Ptn Pleiotrophin in Rattus norvegicus

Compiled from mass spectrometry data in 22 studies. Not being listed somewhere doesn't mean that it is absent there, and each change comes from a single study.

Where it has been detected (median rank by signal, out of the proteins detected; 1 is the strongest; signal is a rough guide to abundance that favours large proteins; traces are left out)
skin  rank 81 of 780 (1 study)
medial prefrontal cortex  rank 1100 of 4500 (1 study)
frontal cortex  rank 1800 of 5800 (2 studies, 1300 to 2200)
brain  rank 1500 of 3300 (4 studies, 590 to 2200)
visual cortex  rank 1200 of 1900 (1 study)
hippocampus  rank 2000 of 4600 (4 studies, 580 to 2800)
cortical neurons  rank 2300 of 4700 (1 study)
medial amygdala  rank 2700 of 4500 (1 study)
lateral septum  rank 2600 of 3800 (1 study)
neurointermediate lobe of pituitary  rank 3700 of 7400 (2 studies, 3200 to 4300)
spinal cord  rank 3600 of 5700 (2 studies, 2700 to 4400)
cultured neuronal cells  rank 4100 of 6300 (1 study)

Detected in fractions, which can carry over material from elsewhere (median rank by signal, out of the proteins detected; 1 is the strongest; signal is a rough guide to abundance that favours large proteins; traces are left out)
cultured neuronal cells, culture medium  rank 390 of 2900 (1 study)
forebrain, nucleus  rank 250 of 850 (1 study)
frontal cortex, synaptosomes  rank 1800 of 6700 (1 study)

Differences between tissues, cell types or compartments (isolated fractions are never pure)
femoral bone tissue of rats | defect callus with scaffold vs contralateral bone, non-diabetic rats, 21 days | 2.8× lower (n=4)
femoral bone tissue of rats | defect callus with scaffold vs contralateral bone, diabetic rats, 21 days | 1.5× lower (n=4)